# LOC_Os12g36180 – Expressed protein in Oryza sativa

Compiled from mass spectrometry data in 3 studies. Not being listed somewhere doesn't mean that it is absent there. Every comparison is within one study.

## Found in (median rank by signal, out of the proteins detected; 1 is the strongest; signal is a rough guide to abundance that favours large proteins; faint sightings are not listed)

  leaf (Oryza sativa with Magnaporthe oryzae): no. 710 of 2300 (1 study)
  leaf: no. 1800 of 4600 (2 studies, 1500 to 2100)
  shoot: no. 3000 of 4300 (1 study)